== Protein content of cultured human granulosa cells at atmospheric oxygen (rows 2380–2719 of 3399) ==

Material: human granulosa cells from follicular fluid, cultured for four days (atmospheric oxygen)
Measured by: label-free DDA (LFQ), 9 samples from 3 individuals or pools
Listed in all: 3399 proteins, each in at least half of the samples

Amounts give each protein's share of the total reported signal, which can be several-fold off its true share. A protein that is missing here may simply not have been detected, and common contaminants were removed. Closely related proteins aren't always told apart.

EMC2 (ER membrane protein complex subunit 2) [Q15006]: 52 ppm; SMARCA4 (SWI/SNF-related matrix-associated actin-dependent regulator of chromatin subfamily A member 4) [P51532]: 52 ppm; SCAP (Sterol regulatory element-binding protein cleavage-activating protein) [Q12770]: 52 ppm; KRAS (GTPase KRas) [P01116]: 52 ppm, seen in 8 of 9; PSPH (Phosphoserine phosphatase) [P78330]: 52 ppm; TEX10 (Testis-expressed protein 10) [Q9NXF1]: 52 ppm, seen in 8 of 9; ATP6V1D (V-type proton ATPase subunit D) [Q9Y5K8]: 52 ppm; CCDC124 (Coiled-coil domain-containing protein 124) [Q96CT7]: 52 ppm, seen in 8 of 9; UBTF (Nucleolar transcription factor 1) [P17480]: 52 ppm; FAM107B (Protein FAM107B) [Q9H098]: 52 ppm, seen in 7 of 9; GPX4 (Phospholipid hydroperoxide glutathione peroxidase GPX4) [P36969]: 52 ppm; COPG2 (Coatomer subunit gamma-2) [Q9UBF2]: 52 ppm; COBLL1 (Cordon-bleu protein-like 1) [Q53SF7]: 52 ppm; RAI14 (Ankycorbin) [Q9P0K7]: 52 ppm; ATXN2L (Ataxin-2-like protein) [Q8WWM7]: 52 ppm, seen in 8 of 9; QSOX2 (Sulfhydryl oxidase 2) [Q6ZRP7]: 52 ppm; HNRNPLL (Heterogeneous nuclear ribonucleoprotein L-like) [Q8WVV9]: 52 ppm; YTHDF3 (YTH domain-containing family protein 3) [Q7Z739]: 52 ppm; PEX11B (Peroxisomal membrane protein 11B) [O96011]: 52 ppm; ALG1 (Chitobiosyldiphosphodolichol beta-mannosyltransferase) [Q9BT22]: 52 ppm, seen in 8 of 9; MRRF (Ribosome-recycling factor, mitochondrial) [Q96E11]: 52 ppm; MRPS2 (Small ribosomal subunit protein uS2m) [Q9Y399]: 52 ppm; PDP1 ([Pyruvate dehydrogenase [acetyl-transferring]]-phosphatase 1, mitochondrial) [Q9P0J1]: 52 ppm; PUM3 (Pumilio homolog 3) [Q15397]: 51 ppm.
KIF13B (Kinesin-like protein KIF13B) [Q9NQT8]: 51 ppm; CUL1 (Cullin-1) [Q13616]: 51 ppm; MYO5B (Unconventional myosin-Vb) [Q9ULV0]: 51 ppm, seen in 8 of 9; FNDC3B (Fibronectin type III domain-containing protein 3B) [Q53EP0]: 51 ppm; ARMC10 (Armadillo repeat-containing protein 10) [Q8N2F6]: 51 ppm; WDR43 (WD repeat-containing protein 43) [Q15061]: 51 ppm; RRS1 (Ribosome biogenesis regulatory protein homolog) [Q15050]: 51 ppm; MRPS10 (Small ribosomal subunit protein uS10m) [P82664]: 51 ppm, seen in 6 of 9; PDLIM4 (PDZ and LIM domain protein 4) [P50479]: 51 ppm, seen in 7 of 9; RNF213 (E3 ubiquitin-protein ligase RNF213) [Q63HN8]: 51 ppm; CASP3 (Caspase-3) [P42574]: 51 ppm, seen in 8 of 9; DLG1 (Disks large homolog 1) [Q12959]: 50 ppm; AKT1S1 (Proline-rich AKT1 substrate 1) [Q96B36]: 50 ppm; TLN2 (Talin-2) [Q9Y4G6]: 50 ppm, seen in 7 of 9; TRNT1 (CCA tRNA nucleotidyltransferase 1, mitochondrial) [Q96Q11]: 50 ppm; TMTC3 (Protein O-mannosyl-transferase TMTC3) [Q6ZXV5]: 50 ppm; LRBA (Lipopolysaccharide-responsive and beige-like anchor protein) [P50851]: 50 ppm; UBXN6 (UBX domain-containing protein 6) [Q9BZV1]: 50 ppm; MCAT (Malonyl-CoA-acyl carrier protein transacylase, mitochondrial) [Q8IVS2]: 50 ppm; EPPK1 (Epiplakin) [P58107]: 50 ppm, seen in 6 of 9; NFU1 (NFU1 iron-sulfur cluster scaffold homolog, mitochondrial) [Q9UMS0]: 50 ppm, seen in 5 of 9; CCPG1 (Cell cycle progression protein 1) [Q9ULG6]: 50 ppm; CCDC39 (Coiled-coil domain-containing protein 39) [Q9UFE4]: 50 ppm, seen in 6 of 9; HTRA2 (Serine protease HTRA2, mitochondrial) [O43464]: 50 ppm, seen in 8 of 9.
AP3M1 (AP-3 complex subunit mu-1) [Q9Y2T2]: 50 ppm; TMEM120A (Transmembrane protein 120A) [Q9BXJ8]: 50 ppm; BNIP3 (BCL2/adenovirus E1B 19 kDa protein-interacting protein 3) [Q12983]: 50 ppm; ITGB5 (Integrin beta-5) [P18084]: 50 ppm; NUP160 (Nuclear pore complex protein Nup160) [Q12769]: 50 ppm; C11orf54 (Ester hydrolase C11orf54) [Q9H0W9]: 50 ppm; CHORDC1 (Cysteine and histidine-rich domain-containing protein 1) [Q9UHD1]: 50 ppm; PLS1 (Plastin-1) [Q14651]: 50 ppm; DDX50 (ATP-dependent RNA helicase DDX50) [Q9BQ39]: 50 ppm; AGPAT3 (1-acyl-sn-glycerol-3-phosphate acyltransferase gamma) [Q9NRZ7]: 50 ppm, seen in 8 of 9; RAB13 (Ras-related protein Rab-13) [P51153]: 50 ppm, seen in 6 of 9; UBA5 (Ubiquitin-like modifier-activating enzyme 5) [Q9GZZ9]: 50 ppm; RBX1 (E3 ubiquitin-protein ligase RBX1) [P62877]: 50 ppm, seen in 8 of 9; MRPS16 (Small ribosomal subunit protein bS16m) [Q9Y3D3]: 50 ppm, seen in 8 of 9; DCAF7 (DDB1- and CUL4-associated factor 7) [P61962]: 50 ppm; SELENOO (Protein adenylyltransferase SelO, mitochondrial) [Q9BVL4]: 50 ppm; NLRX1 (NLR family member X1) [Q86UT6]: 49 ppm; PRPF3 (U4/U6 small nuclear ribonucleoprotein Prp3) [O43395]: 49 ppm, seen in 8 of 9; THBS1 (Thrombospondin-1) [P07996]: 49 ppm; PRPF6 (Pre-mRNA-processing factor 6) [O94906]: 49 ppm; EXTL2 (Exostosin-like 2) [Q9UBQ6]: 49 ppm, seen in 8 of 9; MRPL50 (Large ribosomal subunit protein mL50) [Q8N5N7]: 49 ppm, seen in 8 of 9; SNX4 (Sorting nexin-4) [O95219]: 49 ppm; EPS15L1 (Epidermal growth factor receptor substrate 15-like 1) [Q9UBC2]: 49 ppm.
FARP1 (FERM, ARHGEF and pleckstrin domain-containing protein 1) [Q9Y4F1]: 49 ppm; NUP98 (Nuclear pore complex protein Nup98-Nup96) [P52948]: 49 ppm; TIMM8B (Mitochondrial import inner membrane translocase subunit Tim8 B) [Q9Y5J9]: 49 ppm; ADAM10 (Disintegrin and metalloproteinase domain-containing protein 10) [O14672]: 49 ppm; IBA57 (Iron-sulfur cluster assembly factor IBA57, mitochondrial) [Q5T440]: 49 ppm; ABHD5 (1-acylglycerol-3-phosphate O-acyltransferase ABHD5) [Q8WTS1]: 49 ppm; SERPINI1 (Neuroserpin) [Q99574]: 49 ppm; ALDH4A1 (Delta-1-pyrroline-5-carboxylate dehydrogenase, mitochondrial) [P30038]: 49 ppm, seen in 8 of 9; HCCS (Holocytochrome c-type synthase) [P53701]: 49 ppm; SNTB2 (Beta-2-syntrophin) [Q13425]: 49 ppm; DCTN4 (Dynactin subunit 4) [Q9UJW0]: 49 ppm; PDS5B (Sister chromatid cohesion protein PDS5 homolog B) [Q9NTI5]: 49 ppm; ATP2B1 (Plasma membrane calcium-transporting ATPase 1) [P20020]: 49 ppm; FMR1 (Fragile X messenger ribonucleoprotein 1) [Q06787]: 49 ppm; NIFK (MKI67 FHA domain-interacting nucleolar phosphoprotein) [Q9BYG3]: 49 ppm; YAP1 (Transcriptional coactivator YAP1) [P46937]: 49 ppm, seen in 8 of 9; HDGFL3 (Hepatoma-derived growth factor-related protein 3) [Q9Y3E1]: 49 ppm, seen in 7 of 9; CPSF7 (Cleavage and polyadenylation specificity factor subunit 7) [Q8N684]: 48 ppm; GRWD1 (Glutamate-rich WD repeat-containing protein 1) [Q9BQ67]: 48 ppm, seen in 8 of 9; GIT2 (ARF GTPase-activating protein GIT2) [Q14161]: 48 ppm; AREG (Amphiregulin) [P15514]: 48 ppm, seen in 7 of 9; METTL26 (Methyltransferase-like 26) [Q96S19]: 48 ppm; ZFPL1 (Zinc finger protein-like 1) [O95159]: 48 ppm, seen in 8 of 9; CARM1 (Histone-arginine methyltransferase CARM1) [Q86X55]: 48 ppm.
PEX3 (Peroxisomal biogenesis factor 3) [P56589]: 48 ppm; VPS16 (Vacuolar protein sorting-associated protein 16 homolog) [Q9H269]: 48 ppm; ABCF3 (ATP-binding cassette sub-family F member 3) [Q9NUQ8]: 48 ppm; PIP4K2C (Phosphatidylinositol 5-phosphate 4-kinase type-2 gamma) [Q8TBX8]: 48 ppm; KLC2 (Kinesin light chain 2) [Q9H0B6]: 48 ppm; EHD4 (EH domain-containing protein 4) [Q9H223]: 48 ppm, seen in 8 of 9; PDK1 ([Pyruvate dehydrogenase (acetyl-transferring)] kinase isozyme 1, mitochondrial) [Q15118]: 48 ppm; STXBP3 (Syntaxin-binding protein 3) [O00186]: 48 ppm; POLR2B (DNA-directed RNA polymerase II subunit RPB2) [P30876]: 48 ppm; FKBP15 (FK506-binding protein 15) [Q5T1M5]: 47 ppm; RAB4B (Ras-related protein Rab-4B) [P61018]: 47 ppm, seen in 8 of 9; TBL1XR1 (F-box-like/WD repeat-containing protein TBL1XR1) [Q9BZK7]: 47 ppm; ARL8B (ADP-ribosylation factor-like protein 8B) [Q9NVJ2]: 47 ppm, seen in 6 of 9; PAIP1 (Polyadenylate-binding protein-interacting protein 1) [Q9H074]: 47 ppm; SEH1L (Nucleoporin SEH1) [Q96EE3]: 47 ppm; MYCBP (c-Myc-binding protein) [Q99417]: 47 ppm, seen in 8 of 9; FAR1 (Fatty acyl-CoA reductase 1) [Q8WVX9]: 47 ppm; RAB23 (Ras-related protein Rab-23) [Q9ULC3]: 47 ppm; KIAA2013 (Uncharacterized protein KIAA2013) [Q8IYS2]: 47 ppm; THOP1 (Thimet oligopeptidase) [P52888]: 47 ppm; MRPL47 (Large ribosomal subunit protein uL29m) [Q9HD33]: 47 ppm; BNIP1 (Vesicle transport protein SEC20) [Q12981]: 47 ppm; UBE4A (Ubiquitin conjugation factor E4 A) [Q14139]: 47 ppm; ZNF326 (DBIRD complex subunit ZNF326) [Q5BKZ1]: 46 ppm, seen in 7 of 9.
SLC4A7 (Sodium bicarbonate cotransporter 3) [Q9Y6M7]: 46 ppm; PPIE (Peptidyl-prolyl cis-trans isomerase E) [Q9UNP9]: 46 ppm, seen in 7 of 9; PPP5C (Serine/threonine-protein phosphatase 5) [P53041]: 46 ppm; COG3 (Conserved oligomeric Golgi complex subunit 3) [Q96JB2]: 46 ppm, seen in 8 of 9; COMMD3 (COMM domain-containing protein 3) [Q9UBI1]: 46 ppm, seen in 8 of 9; EPHX2 (Bifunctional epoxide hydrolase 2) [P34913]: 46 ppm, seen in 8 of 9; VPS13C (Intermembrane lipid transfer protein VPS13C) [Q709C8]: 46 ppm; SKIC3 (Superkiller complex protein 3) [Q6PGP7]: 46 ppm; GPD1L (Glycerol-3-phosphate dehydrogenase 1-like protein) [Q8N335]: 46 ppm; CADM1 (Cell adhesion molecule 1) [Q9BY67]: 46 ppm, seen in 8 of 9; COG2 (Conserved oligomeric Golgi complex subunit 2) [Q14746]: 46 ppm; RAB3A (Ras-related protein Rab-3A) [P20336]: 46 ppm, seen in 7 of 9; PNPLA4 (Patatin-like phospholipase domain-containing protein 4) [P41247]: 46 ppm; SUPT16H (FACT complex subunit SPT16) [Q9Y5B9]: 46 ppm; TNKS1BP1 (182 kDa tankyrase-1-binding protein) [Q9C0C2]: 46 ppm, seen in 8 of 9; INF2 (Inverted formin-2) [Q27J81]: 46 ppm; UBA3 (NEDD8-activating enzyme E1 catalytic subunit) [Q8TBC4]: 46 ppm; HMGCR (3-hydroxy-3-methylglutaryl-coenzyme A reductase) [P04035]: 45 ppm; LSM8 (U6 snRNA-associated Sm-like protein LSm8) [O95777]: 45 ppm, seen in 6 of 9; MRPS30 (Large ribosomal subunit protein mL65) [Q9NP92]: 45 ppm, seen in 8 of 9; TCIRG1 (V-type proton ATPase 116 kDa subunit a 3) [Q13488]: 45 ppm; OSBPL6 (Oxysterol-binding protein-related protein 6) [Q9BZF3]: 45 ppm; DNAJC8 (DnaJ homolog subfamily C member 8) [O75937]: 45 ppm; SIGMAR1 (Sigma non-opioid intracellular receptor 1) [Q99720]: 45 ppm, seen in 6 of 9.
NUBP2 (Cytosolic Fe-S cluster assembly factor NUBP2) [Q9Y5Y2]: 45 ppm; KDSR (3-ketodihydrosphingosine reductase) [Q06136]: 45 ppm; USP15 (Ubiquitin carboxyl-terminal hydrolase 15) [Q9Y4E8]: 45 ppm; NQO1 (NAD(P)H dehydrogenase [quinone] 1) [P15559]: 45 ppm, seen in 8 of 9; TFB2M (Dimethyladenosine transferase 2, mitochondrial) [Q9H5Q4]: 45 ppm, seen in 8 of 9; NCBP1 (Nuclear cap-binding protein subunit 1) [Q09161]: 45 ppm, seen in 8 of 9; USP10 (Ubiquitin carboxyl-terminal hydrolase 10) [Q14694]: 45 ppm; SNX12 (Sorting nexin-12) [Q9UMY4]: 45 ppm; DERL1 (Derlin-1) [Q9BUN8]: 45 ppm, seen in 8 of 9; HARS2 (Histidine--tRNA ligase, mitochondrial) [P49590]: 45 ppm, seen in 7 of 9; DDX42 (ATP-dependent RNA helicase DDX42) [Q86XP3]: 45 ppm; RABGGTA (Geranylgeranyl transferase type-2 subunit alpha) [Q92696]: 45 ppm; GCC2 (GRIP and coiled-coil domain-containing protein 2) [Q8IWJ2]: 45 ppm; NUDT2 (Bis(5'-nucleosyl)-tetraphosphatase [asymmetrical]) [P50583]: 45 ppm; RAD23A (UV excision repair protein RAD23 homolog A) [P54725]: 45 ppm; SHTN1 (Shootin-1) [A0MZ66]: 45 ppm; ABI2 (Abl interactor 2) [Q9NYB9]: 45 ppm, seen in 7 of 9; LSG1 (Large subunit GTPase 1 homolog) [Q9H089]: 45 ppm; COQ8B (Atypical kinase COQ8B, mitochondrial) [Q96D53]: 45 ppm, seen in 7 of 9; EIF4G3 (Eukaryotic translation initiation factor 4 gamma 3) [O43432]: 45 ppm; TOR1B (Torsin-1B) [O14657]: 45 ppm; ROBO1 (Roundabout homolog 1) [Q9Y6N7]: 45 ppm, seen in 7 of 9; HDHD2 (Haloacid dehalogenase-like hydrolase domain-containing protein 2) [Q9H0R4]: 45 ppm; BPGM (Bisphosphoglycerate mutase) [P07738]: 45 ppm.
PIGK (GPI-anchor transamidase) [Q92643]: 45 ppm; TMEM192 (Transmembrane protein 192) [Q8IY95]: 45 ppm, seen in 5 of 9; NDUFB5 (NADH dehydrogenase [ubiquinone] 1 beta subcomplex subunit 5, mitochondrial) [O43674]: 45 ppm, seen in 8 of 9; THOC2 (THO complex subunit 2) [Q8NI27]: 44 ppm; PXDN (Peroxidasin homolog) [Q92626]: 44 ppm; MAPRE2 (Microtubule-associated protein RP/EB family member 2) [Q15555]: 44 ppm; PPP6R3 (Serine/threonine-protein phosphatase 6 regulatory subunit 3) [Q5H9R7]: 44 ppm; SEPTIN10 (Septin-10) [Q9P0V9]: 44 ppm, seen in 7 of 9; ELMO2 (Engulfment and cell motility protein 2) [Q96JJ3]: 44 ppm; POLR2H (DNA-directed RNA polymerases I, II, and III subunit RPABC3) [P52434]: 44 ppm, seen in 6 of 9; PACS1 (Phosphofurin acidic cluster sorting protein 1) [Q6VY07]: 44 ppm; SLC35F6 (Solute carrier family 35 member F6) [Q8N357]: 44 ppm; CSNK1A1/CSNK1A1L (Casein kinase I isoform alpha) [P48729]: 44 ppm; IMPA1 (Inositol monophosphatase 1) [P29218]: 44 ppm; SURF1 (Surfeit locus protein 1) [Q15526]: 44 ppm, seen in 7 of 9; PRKAA1 (5'-AMP-activated protein kinase catalytic subunit alpha-1) [Q13131]: 44 ppm, seen in 8 of 9; TIPRL (TIP41-like protein) [O75663]: 44 ppm; SUN2 (SUN domain-containing protein 2) [Q9UH99]: 44 ppm; DARS2 (Aspartate--tRNA ligase, mitochondrial) [Q6PI48]: 44 ppm, seen in 7 of 9; MRPL11 (Large ribosomal subunit protein uL11m) [Q9Y3B7]: 44 ppm, seen in 5 of 9; UNC45A (Protein unc-45 homolog A) [Q9H3U1]: 43 ppm; ARFGEF2 (Brefeldin A-inhibited guanine nucleotide-exchange protein 2) [Q9Y6D5]: 43 ppm; H7C417 (CRAL-TRIO domain-containing protein): 43 ppm; MTOR (Serine/threonine-protein kinase mTOR) [P42345]: 43 ppm.
MGAT5 (Alpha-1,6-mannosylglycoprotein 6-beta-N-acetylglucosaminyltransferase A) [Q09328]: 43 ppm; LRAT (Lecithin retinol acyltransferase) [O95237]: 43 ppm, seen in 6 of 9; ADI1 (Acireductone dioxygenase) [Q9BV57]: 43 ppm; LCMT1 (Leucine carboxyl methyltransferase 1) [Q9UIC8]: 43 ppm; EIPR1 (EARP and GARP complex-interacting protein 1) [Q53HC9]: 43 ppm, seen in 8 of 9; SEPHS1 (Selenide, water dikinase 1) [P49903]: 43 ppm; PRPF4 (U4/U6 small nuclear ribonucleoprotein Prp4) [O43172]: 43 ppm; BET1L (BET1-like protein) [Q9NYM9]: 43 ppm, seen in 8 of 9; TNFRSF10B (Tumor necrosis factor receptor superfamily member 10B) [O14763]: 43 ppm, seen in 8 of 9; MAP7D1 (MAP7 domain-containing protein 1) [Q3KQU3]: 43 ppm, seen in 6 of 9; MIA2 (Melanoma inhibitory activity protein 2) [Q96PC5]: 43 ppm; CST3 (Cystatin-C) [P01034]: 43 ppm, seen in 8 of 9; GRB14 (Growth factor receptor-bound protein 14) [Q14449]: 43 ppm; HECTD3 (E3 ubiquitin-protein ligase HECTD3) [Q5T447]: 43 ppm, seen in 7 of 9; RAB11FIP1 (Rab11 family-interacting protein 1) [Q6WKZ4]: 43 ppm, seen in 5 of 9; MRPL44 (Large ribosomal subunit protein mL44) [Q9H9J2]: 43 ppm; GET4 (Golgi to ER traffic protein 4 homolog) [Q7L5D6]: 43 ppm, seen in 7 of 9; RAE1 (mRNA export factor RAE1) [P78406]: 43 ppm, seen in 8 of 9; AGPAT5 (1-acyl-sn-glycerol-3-phosphate acyltransferase epsilon) [Q9NUQ2]: 43 ppm; LARP1 (La-related protein 1) [Q6PKG0]: 43 ppm; ANKFY1 (Rabankyrin-5) [Q9P2R3]: 43 ppm, seen in 8 of 9; MRPL39 (Large ribosomal subunit protein mL39) [Q9NYK5]: 43 ppm, seen in 8 of 9; DHRS1 (Dehydrogenase/reductase SDR family member 1) [Q96LJ7]: 43 ppm, seen in 8 of 9; COX15 (Heme A synthase COX15) [Q7KZN9]: 43 ppm, seen in 8 of 9.
PPP6R1 (Serine/threonine-protein phosphatase 6 regulatory subunit 1) [Q9UPN7]: 43 ppm; NUP58 (Nucleoporin p58/p45) [Q9BVL2]: 43 ppm; YIPF3 (Protein YIPF3) [Q9GZM5]: 43 ppm, seen in 8 of 9; TTC1 (Tetratricopeptide repeat protein 1) [Q99614]: 43 ppm, seen in 6 of 9; FYCO1 (FYVE and coiled-coil domain-containing protein 1) [Q9BQS8]: 43 ppm; UQCC1 (Ubiquinol-cytochrome c reductase complex assembly factor 1) [Q9NVA1]: 43 ppm, seen in 8 of 9; EIF2B1 (Translation initiation factor eIF2B subunit alpha) [Q14232]: 42 ppm; ABCB8 (Mitochondrial potassium channel ATP-binding subunit) [Q9NUT2]: 42 ppm; PSME4 (Proteasome activator complex subunit 4) [Q14997]: 42 ppm; PGP (Glycerol-3-phosphate phosphatase) [A6NDG6]: 42 ppm; DCUN1D1 (DCN1-like protein 1) [Q96GG9]: 42 ppm; NUP107 (Nuclear pore complex protein Nup107) [P57740]: 42 ppm; ZPR1 (Zinc finger protein ZPR1) [O75312]: 42 ppm; DLGAP4 (Disks large-associated protein 4) [Q9Y2H0]: 42 ppm; CDIPT (CDP-diacylglycerol--inositol 3-phosphatidyltransferase) [O14735]: 42 ppm; NUP188 (Nucleoporin NUP188) [Q5SRE5]: 42 ppm; SELENOM (Selenoprotein M) [Q8WWX9]: 42 ppm, seen in 7 of 9; ALG9 (Alpha-1,2-mannosyltransferase ALG9) [Q9H6U8]: 42 ppm; MBNL1 (Muscleblind-like protein 1) [Q9NR56]: 42 ppm; TRIOBP (TRIO and F-actin-binding protein) [Q9H2D6]: 42 ppm; NIF3L1 (NIF3-like protein 1) [Q9GZT8]: 42 ppm, seen in 6 of 9; MRPL14 (Large ribosomal subunit protein uL14m) [Q6P1L8]: 42 ppm, seen in 7 of 9; PYM1 (Partner of Y14 and mago) [Q9BRP8]: 42 ppm; MARCHF5 (E3 ubiquitin-protein ligase MARCHF5) [Q9NX47]: 42 ppm.
SRSF5 (Serine/arginine-rich splicing factor 5) [Q13243]: 42 ppm, seen in 7 of 9; SMC3 (Structural maintenance of chromosomes protein 3) [Q9UQE7]: 42 ppm; NUBP1 (Cytosolic Fe-S cluster assembly factor NUBP1) [P53384]: 42 ppm; NDRG3 (Protein NDRG3) [Q9UGV2]: 42 ppm, seen in 6 of 9; LRRFIP2 (Leucine-rich repeat flightless-interacting protein 2) [Q9Y608]: 41 ppm, seen in 8 of 9; HMOX1 (Heme oxygenase 1) [P09601]: 41 ppm, seen in 8 of 9; RFT1 (Man(5)GlcNAc(2)-PP-dolichol translocation protein RFT1) [Q96AA3]: 41 ppm; EPS8 (Epidermal growth factor receptor kinase substrate 8) [Q12929]: 41 ppm; CNOT1 (CCR4-NOT transcription complex subunit 1) [A5YKK6]: 41 ppm; SMARCA1 (SWI/SNF-related matrix-associated actin-dependent regulator of chromatin subfamily A member 1) [P28370]: 41 ppm; MPP1 (55 kDa erythrocyte membrane protein) [Q00013]: 41 ppm, seen in 8 of 9; GFPT2 (Glutamine--fructose-6-phosphate aminotransferase [isomerizing] 2) [O94808]: 41 ppm, seen in 8 of 9; LARS2 (Leucine--tRNA ligase, mitochondrial) [Q15031]: 41 ppm; FCGRT (IgG receptor FcRn large subunit p51) [P55899]: 41 ppm; COG6 (Conserved oligomeric Golgi complex subunit 6) [Q9Y2V7]: 41 ppm; RHOC (Rho-related GTP-binding protein RhoC) [P08134]: 41 ppm; ISCU (Iron-sulfur cluster assembly enzyme ISCU) [Q9H1K1]: 41 ppm; GLA (Alpha-galactosidase A) [P06280]: 41 ppm, seen in 8 of 9; PRRC2C (Protein PRRC2C) [Q9Y520]: 41 ppm, seen in 8 of 9; VPS37A (Vacuolar protein sorting-associated protein 37A) [Q8NEZ2]: 41 ppm; MRPL3 (Large ribosomal subunit protein uL3m) [P09001]: 41 ppm; WASHC4 (WASH complex subunit 4) [Q2M389]: 41 ppm; MRPS11 (Small ribosomal subunit protein uS11m) [P82912]: 41 ppm, seen in 8 of 9; SMIM20 (Small integral membrane protein 20) [Q8N5G0]: 41 ppm, seen in 8 of 9.
WDR82 (WD repeat-containing protein 82) [Q6UXN9]: 41 ppm; TRIP12 (E3 ubiquitin-protein ligase TRIP12) [Q14669]: 41 ppm; SBDS (Ribosome maturation protein SBDS) [Q9Y3A5]: 41 ppm; NAA25 (N-alpha-acetyltransferase 25, NatB auxiliary subunit) [Q14CX7]: 41 ppm; EXOC2 (Exocyst complex component 2) [Q96KP1]: 40 ppm; TOR2A (Torsin-2A) [Q5JU69]: 40 ppm, seen in 8 of 9; CTNNBL1 (Beta-catenin-like protein 1) [Q8WYA6]: 40 ppm; ELOVL5 (Very long chain fatty acid elongase 5) [Q9NYP7]: 40 ppm, seen in 7 of 9; ARPP19 (cAMP-regulated phosphoprotein 19) [P56211]: 40 ppm, seen in 8 of 9; HIKESHI (Protein Hikeshi) [Q53FT3]: 40 ppm, seen in 8 of 9; ALDH16A1 (Aldehyde dehydrogenase family 16 member A1) [Q8IZ83]: 40 ppm; SCAF8 (SR-related and CTD-associated factor 8) [Q9UPN6]: 40 ppm, seen in 8 of 9; SLC6A9 (Sodium- and chloride-dependent glycine transporter 1) [P48067]: 40 ppm, seen in 5 of 9; GAR1 (H/ACA ribonucleoprotein complex subunit 1) [Q9NY12]: 40 ppm, seen in 7 of 9; PPP1R9B (Neurabin-2) [Q96SB3]: 40 ppm; PDS5A (Sister chromatid cohesion protein PDS5 homolog A) [Q29RF7]: 40 ppm; GOLPH3L (Golgi phosphoprotein 3-like) [Q9H4A5]: 40 ppm, seen in 5 of 9; EEF1A2 (Elongation factor 1-alpha 2) [Q05639]: 40 ppm; U2SURP (U2 snRNP-associated SURP motif-containing protein) [O15042]: 40 ppm; GCA (Grancalcin) [P28676]: 40 ppm, seen in 7 of 9; BSDC1 (BSD domain-containing protein 1) [Q9NW68]: 40 ppm; ZNF185 (Zinc finger protein 185) [O15231]: 40 ppm; ODR4 (Protein odr-4 homolog) [Q5SWX8]: 40 ppm; EIF2B3 (Translation initiation factor eIF2B subunit gamma) [Q9NR50]: 40 ppm.
ARIH1 (E3 ubiquitin-protein ligase ARIH1) [Q9Y4X5]: 40 ppm; EVPL (Envoplakin) [Q92817]: 40 ppm, seen in 7 of 9; SLC35E1 (Solute carrier family 35 member E1) [Q96K37]: 40 ppm, seen in 8 of 9; ARFIP2 (Arfaptin-2) [P53365]: 40 ppm; TSR1 (Pre-rRNA-processing protein TSR1 homolog) [Q2NL82]: 40 ppm, seen in 7 of 9; HSPA4L (Heat shock 70 kDa protein 4L) [O95757]: 40 ppm; CHMP3 (Charged multivesicular body protein 3) [Q9Y3E7]: 40 ppm, seen in 7 of 9; PTPN23 (Tyrosine-protein phosphatase non-receptor type 23) [Q9H3S7]: 40 ppm; ENPP4 (Bis(5'-adenosyl)-triphosphatase ENPP4) [Q9Y6X5]: 40 ppm, seen in 8 of 9; SART3 (Spliceosome associated factor 3, U4/U6 recycling protein) [Q15020]: 40 ppm; MRPL28 (Large ribosomal subunit protein bL28m) [Q13084]: 40 ppm, seen in 7 of 9; TBC1D5 (TBC1 domain family member 5) [Q92609]: 40 ppm; KPNA6 (Importin subunit alpha-7) [O60684]: 40 ppm, seen in 8 of 9; BGN (Biglycan) [P21810]: 40 ppm, seen in 6 of 9; WDR12 (Ribosome biogenesis protein WDR12) [Q9GZL7]: 39 ppm, seen in 8 of 9; GSDMD (Gasdermin-D) [P57764]: 39 ppm; PPAT (Amidophosphoribosyltransferase) [Q06203]: 39 ppm; CFI (Complement factor I) [P05156]: 39 ppm; AAMDC (Mth938 domain-containing protein) [Q9H7C9]: 39 ppm; NIP7 (60S ribosome subunit biogenesis protein NIP7 homolog) [Q9Y221]: 39 ppm, seen in 6 of 9; SNW1 (SNW domain-containing protein 1) [Q13573]: 39 ppm, seen in 8 of 9; POLR2A (DNA-directed RNA polymerase II subunit RPB1) [P24928]: 39 ppm; APPL1 (DCC-interacting protein 13-alpha) [Q9UKG1]: 39 ppm; NUDT16 (U8 snoRNA-decapping enzyme) [Q96DE0]: 39 ppm, seen in 7 of 9.
TRPV2 (Transient receptor potential cation channel subfamily V member 2) [Q9Y5S1]: 39 ppm; MYD88 (Myeloid differentiation primary response protein MyD88) [Q99836]: 39 ppm, seen in 8 of 9; RUFY1 (RUN and FYVE domain-containing protein 1) [Q96T51]: 39 ppm; GALM (Galactose mutarotase) [Q96C23]: 39 ppm, seen in 8 of 9; NME3 (Nucleoside diphosphate kinase 3) [Q13232]: 39 ppm, seen in 8 of 9; NAA50 (N-alpha-acetyltransferase 50) [Q9GZZ1]: 39 ppm; COQ6 (Ubiquinone biosynthesis monooxygenase COQ6, mitochondrial) [Q9Y2Z9]: 39 ppm; TRA2A (Transformer-2 protein homolog alpha) [Q13595]: 39 ppm, seen in 7 of 9; IPO8 (Importin-8) [O15397]: 39 ppm, seen in 8 of 9; MAPK14 (Mitogen-activated protein kinase 14) [Q16539]: 39 ppm; TMED8 (Protein TMED8) [Q6PL24]: 39 ppm; PYCARD (Apoptosis-associated speck-like protein containing a CARD) [Q9ULZ3]: 39 ppm; XXYLT1 (Xyloside xylosyltransferase 1) [Q8NBI6]: 39 ppm, seen in 8 of 9; IFT25 (Intraflagellar transport protein 25 homolog) [Q9Y547]: 39 ppm, seen in 6 of 9; MRPL16 (Large ribosomal subunit protein uL16m) [Q9NX20]: 39 ppm; PLA2G15 (Lysosomal phospholipase A and acyltransferase) [Q8NCC3]: 39 ppm; RAB32 (Ras-related protein Rab-32) [Q13637]: 39 ppm, seen in 6 of 9; VAC14 (Protein VAC14 homolog) [Q08AM6]: 39 ppm; HCFC1 (Host cell factor 1) [P51610]: 39 ppm; COPS7B (COP9 signalosome complex subunit 7b) [Q9H9Q2]: 39 ppm, seen in 7 of 9; LSM2 (U6 snRNA-associated Sm-like protein LSm2) [Q9Y333]: 39 ppm; RP2 (Protein XRP2) [O75695]: 39 ppm, seen in 7 of 9; RABEP1 (Rab GTPase-binding effector protein 1) [Q15276]: 39 ppm; SMPD4 (Sphingomyelin phosphodiesterase 4) [Q9NXE4]: 39 ppm.
EBNA1BP2 (Probable rRNA-processing protein EBP2) [Q99848]: 39 ppm, seen in 8 of 9; SUGP2 (SURP and G-patch domain-containing protein 2) [Q8IX01]: 39 ppm, seen in 7 of 9; EPM2AIP1 (EPM2A-interacting protein 1) [Q7L775]: 39 ppm, seen in 7 of 9; PTK2 (Focal adhesion kinase 1) [Q05397]: 39 ppm.